# Human iPSC-derived macrophages treated with IL-4 compared with resting macrophages

Macrophages made from human induced pluripotent stem cells with M-CSF were either left resting or treated with interleukin-4 for 48 hours. IL-4 signals through STAT6 and induces the alternatively activated (M2) state, which is associated with tissue repair and resolution of inflammation.

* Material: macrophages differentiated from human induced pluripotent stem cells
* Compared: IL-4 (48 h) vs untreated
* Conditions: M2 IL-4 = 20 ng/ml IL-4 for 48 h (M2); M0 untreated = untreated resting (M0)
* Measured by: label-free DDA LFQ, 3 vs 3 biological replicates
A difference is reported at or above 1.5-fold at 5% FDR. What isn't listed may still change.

Of 2860 proteins tested, 31 were higher and 17 lower in “M2 IL-4” than in “M0 untreated”.

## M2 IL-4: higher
MRC1 (Macrophage mannose receptor 1) [P22897]: 11x, 3/3 agree; TGM2 (Protein-glutamine gamma-glutamyltransferase 2) [P21980]: 8.8x, 3/3 agree; FN1 (Fibronectin) [P02751]: 7.6x, 3/3 agree; MAOA (Amine oxidase [flavin-containing] A) [P21397]: 5.5x, 3/3 agree; MAN2A1 (Alpha-mannosidase 2) [Q16706]: 4.4x, 3/3 agree; ALDH1A2 (Retinal dehydrogenase 2) [O94788]: 4x, 3/3 agree; PFKP (ATP-dependent 6-phosphofructokinase, platelet type) [Q01813]: 2.9x, 3/3 agree; IL1RN (Interleukin-1 receptor antagonist protein) [P18510]: 2.7x, 3/3 agree; WFS1 (Wolframin) [O76024]: 2.7x, 3/3 agree; TNC (Tenascin) [P24821]: 2.6x, 3/3 agree; CASP7 (Caspase-7) [P55210]: 2.5x, 3/3 agree; MGAT1 (Alpha-1,3-mannosyl-glycoprotein 2-beta-N-acetylglucosaminyltransferase) [P26572]: 2.4x, 3/3 agree; PICALM (Phosphatidylinositol-binding clathrin assembly protein) [Q13492]: 2.3x, 3/3 agree; RFTN1 (Raftlin) [Q14699]: 2.3x, 3/3 agree; PCM1 (Pericentriolar material 1 protein) [Q15154]: 2.2x, 3/3 agree; OGFRL1 (Opioid growth factor receptor-like protein 1) [Q5TC84]: 2.1x, 2/2 agree; PTGS1 (Prostaglandin G/H synthase 1) [P23219]: 2.1x, 3/3 agree; PIK3CG (Phosphatidylinositol 4,5-bisphosphate 3-kinase catalytic subunit gamma isoform) [P48736]: 2x, 3/3 agree; DHRS11 (Dehydrogenase/reductase SDR family member 11) [Q6UWP2]: 2x, 3/3 agree; GALNT12 (Polypeptide N-acetylgalactosaminyltransferase 12) [Q8IXK2]: 1.9x, 3/3 agree; HSPH1 (Heat shock protein 105 kDa) [Q92598]: 1.9x, 3/3 agree; CA2 (Carbonic anhydrase 2) [P00918]: 1.7x, 3/3 agree; NCF2 (Neutrophil cytosol factor 2) [P19878]: 1.7x, 3/3 agree; ITGAM (Integrin alpha-M) [P11215]: 1.7x, 3/3 agree; PRPS1 (Ribose-phosphate pyrophosphokinase 1) [P60891]: 1.7x, 3/3 agree; SGPL1 (Sphingosine-1-phosphate lyase 1) [O95470]: 1.7x, 3/3 agree; SPINT1 (Kunitz-type protease inhibitor 1) [O43278]: 1.6x, 3/3 agree.
UGP2 (UTP--glucose-1-phosphate uridylyltransferase) [Q16851]: 1.6x, 3/3 agree; SCARB1 (Scavenger receptor class B member 1) [Q8WTV0]: 1.6x, 3/3 agree; ANXA1 (Annexin A1) [P04083]: 1.6x, 3/3 agree; EPS15 (Epidermal growth factor receptor substrate 15) [P42566]: 1.5x, 3/3 agree.

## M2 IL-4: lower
SLC1A4 (Neutral amino acid transporter A) [P43007]: 3.9x, 3/3 agree; NCF1/NCF1B/NCF1C (Neutrophil cytosol factor 1) [P14598]: 3.8x, 3/3 agree; C5AR1 (C5a anaphylatoxin chemotactic receptor 1) [P21730]: 3.1x, 3/3 agree; SPP1 (Osteopontin) [P10451]: 3x, 3/3 agree; RGCC (Regulator of cell cycle RGCC) [Q9H4X1]: 2.4x, 2/2 agree; CD109 (CD109 antigen) [Q6YHK3]: 2.3x, 3/3 agree; PLD1 (Phospholipase D1) [Q13393]: 2.2x, 2/2 agree; SQLE (Squalene monooxygenase) [Q14534]: 2x, 3/3 agree; CD84 (SLAM family member 5) [Q9UIB8]: 2x, 3/3 agree; SNCA (Alpha-synuclein) [P37840]: 1.8x, 3/3 agree; DSC2/DSC3 (Desmocollin-2) [Q02487]: 1.7x, 3/3 agree; NUDT1 (Oxidized purine nucleoside triphosphate hydrolase) [P36639]: 1.6x, 2/2 agree; GCLC (Glutamate--cysteine ligase catalytic subunit) [P48506]: 1.6x, 3/3 agree; CD9 (CD9 antigen) [P21926]: 1.6x, 3/3 agree; LRRC25 (Leucine-rich repeat-containing protein 25) [Q8N386]: 1.6x, 3/3 agree; RASA1 (Ras GTPase-activating protein 1) [P20936]: 1.5x, 3/3 agree; ALCAM (CD166 antigen) [Q13740]: 1.5x, 3/3 agree.

The strongest increases are in recognised IL-4-induced macrophage proteins: the mannose receptor MRC1 (CD206), transglutaminase 2, fibronectin, monoamine oxidase A, ALDH1A2 and the IL-1 receptor antagonist. Overall the shift is much smaller than after pro-inflammatory stimulation, in keeping with resting M-CSF macrophages already resembling an M2-like state. All replicates were derived from one iPSC line from a single donor.